Saccharomyces cerevisiae HCS1 – DNA polymerase alpha-associated DNA helicase A

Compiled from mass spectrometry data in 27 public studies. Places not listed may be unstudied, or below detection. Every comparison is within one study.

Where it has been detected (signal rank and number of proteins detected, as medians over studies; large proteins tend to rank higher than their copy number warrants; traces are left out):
* cultured cells: no. 2000 of 3800 (22 studies, middle half 1600 to 2400)

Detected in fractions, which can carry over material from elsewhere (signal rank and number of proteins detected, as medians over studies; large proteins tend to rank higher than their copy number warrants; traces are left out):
* cultured cells, soluble fraction: no. 550 of 2700 (1 study)
* cultured cells, insoluble fraction: no. 570 of 2800 (1 study)

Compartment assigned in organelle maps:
* cytosol: yeast cells

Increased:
* nitrogen limitation (C/N 30) vs carbon limitation, in Saccharomyces cerevisiae chemostat cultures at dilution rate 0.2 per hour: 1.7x (n=2)
* nitrogen limitation (C/N 50) vs carbon limitation, in Saccharomyces cerevisiae chemostat cultures at dilution rate 0.2 per hour: 2.2x (n=2)
* nitrogen limitation (C/N 115) vs carbon limitation, in Saccharomyces cerevisiae chemostat cultures at dilution rate 0.2 per hour: 2.1x (n=2)

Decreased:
* rpn4 deletion vs wild type, both untreated, in wild-type Saccharomyces cerevisiae cells grown in SCD medium: 1.7x (n=4)
* 42 °C for 60 min vs 25 °C, Hsf1-depleted Msn2/4-deleted cells, in Saccharomyces cerevisiae cells: 2.2x (n=3)
* 37 °C for 60 min vs 25 °C, Hsf1-depleted Msn2/4-deleted cells, in Saccharomyces cerevisiae cells: 1.6x (n=3)
* Hsf1 depletion with Msn2/Msn4 deletion vs wild type, at 37 °C for 60 min, in Saccharomyces cerevisiae cells: 2.1x (n=3)

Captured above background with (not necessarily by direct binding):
* telomeric DNA bait vs control DNA bait pull-down, in pull-downs with DNA baits from soluble protein extracts of telomerase-negative (tlc1) Saccharomyces cerevisiae cells at senescence: 3.6x (n=4)